## RPRD2, CID domain-containing protein in Gallus gallus

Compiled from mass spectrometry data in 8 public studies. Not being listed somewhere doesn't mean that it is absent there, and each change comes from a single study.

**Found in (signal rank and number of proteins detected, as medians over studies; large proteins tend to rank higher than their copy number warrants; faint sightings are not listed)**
- bursa of Fabricius (Gallus gallus with Reticuloendotheliosis virus); no. 1300 of 5600 (1 study)
- DT40 cells; no. 2000 of 6100 (1 study)
- midbrain; no. 2800 of 5800 (1 study)
- chondrogenic micromass culture; no. 3300 of 5900 (1 study)
- brain; no. 4300 of 6300 (1 study)

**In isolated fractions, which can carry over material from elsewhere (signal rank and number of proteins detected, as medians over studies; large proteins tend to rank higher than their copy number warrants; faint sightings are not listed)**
- DT40 cells, chromatin; no. 540 of 4200 (1 study)

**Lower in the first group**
- day 6 vs day 1 of chondrogenic culture — chondrogenic micromass cultures from chicken embryonic limb bud chondroprogenitor cells — 1.9-fold (n=3)

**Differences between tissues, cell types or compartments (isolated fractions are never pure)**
- migrasomes (collagen) vs cell body — Gallus gallus embryo cells — 1.6-fold lower (n=3)
- migrasomes (trypsin) vs cell body — Gallus gallus embryo cells — 1.5-fold lower (n=2)

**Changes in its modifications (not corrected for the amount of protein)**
- T687 phosphorylation (H9L0N7): diapause (cold storage at 16 °C for about a week) vs fresh — chicken embryos (blastoderm) — 1.3-fold lower (n=3)
- T687 phosphorylation (H9L0N7): 4 h incubation at 37.8 °C vs diapause — chicken embryos (blastoderm) — 1.9-fold higher (n=3)